# PA4793 DUF4136 domain-containing protein, Pseudomonas aeruginosa

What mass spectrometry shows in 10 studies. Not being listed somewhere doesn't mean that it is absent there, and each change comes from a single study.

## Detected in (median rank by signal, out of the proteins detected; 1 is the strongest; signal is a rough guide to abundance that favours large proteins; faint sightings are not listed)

* cultured cells (Pseudomonas aeruginosa with Pseudomonas phage WCHPA-P1) | rank 1000 of 3400 (1 study)
* cultured cells | rank 1100 of 3100 (8 studies, middle half 700 to 1500)
* cultured cells (Pseudomonas aeruginosa with Pseudomonas phage phiKZ) | rank 1600 of 3000 (2 studies)

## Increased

* Pseudomonas aeruginosa clinical isolate LESB58 grown in cation-adjusted Mueller-Hinton broth | hydrogen peroxide (2 h) vs untreated 2 h control | 2.5× (n=4)
* Pseudomonas aeruginosa clinical isolate LESB58 grown in cation-adjusted Mueller-Hinton broth | carbenicillin (4 h) vs untreated 4 h control | 3.5× (n=4)